Title: Arabidopsis thaliana GRXS12 Monothiol glutaredoxin-S12, chloroplastic [Q8LBS4]

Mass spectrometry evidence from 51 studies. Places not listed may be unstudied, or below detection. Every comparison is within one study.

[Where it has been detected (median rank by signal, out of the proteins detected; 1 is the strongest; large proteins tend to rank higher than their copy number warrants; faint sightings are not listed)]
• mature pollen [no. 720 of 3700 (1 study)]
• leaf [no. 780 of 2600 (12 studies, middle half 730 to 910)]
• seedling [no. 1200 of 4300 (15 studies, middle half 1000 to 1500)]
• shoot [no. 1300 of 4400 (3 studies, 1000 to 1600)]
• cell suspension culture [no. 1300 of 4800 (1 study)]
• whole plant [no. 1700 of 4800 (4 studies, 1600 to 2200)]
• rosette [no. 1700 of 3100 (4 studies, 620 to 2500)]
• leaf epidermis (Arabidopsis thaliana with Fusarium graminearum) [no. 1800 of 3600 (1 study)]
• leaf epidermis [no. 2100 of 3700 (1 study)]
• cultured cells [no. 2100 of 3500 (3 studies, 1600 to 4600)]
• seed [no. 3600 of 7800 (1 study)]
• root [no. 3500 of 6200 (2 studies, 2900 to 4200)]

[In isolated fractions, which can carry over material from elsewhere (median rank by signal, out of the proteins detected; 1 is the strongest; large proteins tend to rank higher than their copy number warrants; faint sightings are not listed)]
• rosette, apoplast [no. 200 of 780 (1 study)]
• leaf apoplast, apoplastic fluid (Arabidopsis thaliana with Albugo laibachii) [no. 460 of 2000 (1 study)]
• cell suspension culture, soluble fraction [no. 800 of 6000 (1 study)]
• leaf apoplast, apoplastic fluid [no. 410 of 1400 (2 studies, 290 to 530)]
• leaf apoplast, apoplastic fluid (Arabidopsis thaliana with Albugo candida) [no. 540 of 2000 (1 study)]

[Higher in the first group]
• simultaneous copper and iron deficiency vs control, in rosette leaves of hydroponically grown Arabidopsis thaliana Col-0 plants: 1.6× (n=4)
• 72 h vs 48 h after imbibition, in seeds of Arabidopsis thaliana Col-0: 1.8× (n=3)
• 96 h white light vs 0 h (etiolated), in whole seedlings of Arabidopsis thaliana Col-0 grown 3 days in the dark: 1.6× (n=3)
• snap33-1 mutant vs wild type, in 12-day-old Arabidopsis thaliana seedlings: 1.9× (n=3)

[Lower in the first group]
• gun1-101 clpc1 double mutant (20 days) vs wild type (11 days), in seedlings of Arabidopsis thaliana Col-0: 1.9× (n=3)
• lincomycin vs untreated, in Col-0, in 6-day-old Arabidopsis thaliana Col-0 seedlings: 2.8× (n=3)
• lincomycin vs untreated, in gun1-102 mutant, in 6-day-old Arabidopsis thaliana gun1-102 mutant seedlings: 6.7× (n=3)
• nitrogen starvation vs control with nitrogen, in Arabidopsis thaliana Col-0 plants: 1.6× (n=4)
• nitrogen starvation vs control with nitrogen, in atg5 knockout, in Arabidopsis thaliana plants: 2.4× (n=4)
• nitrogen starvation vs control with nitrogen, in atg7 knockout, in Arabidopsis thaliana plants: 2× (n=4)
• nitrogen starvation vs control with nitrogen, in atg8 nine-gene mutant, in Arabidopsis thaliana plants: 1.9× (n=4)

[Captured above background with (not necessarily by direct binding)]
• MTF BirA mitochondrial pull-down vs wild-type control pull-down, in streptavidin pull-downs of mitochondria from Arabidopsis thaliana root cell cultures: 2.6× (n=3)
• mRACE pull-down of MTF-labelled mitochondria vs wild-type negative control, root cultures, in mRACE affinity purifications from Arabidopsis thaliana root cultures: 3× (n=3)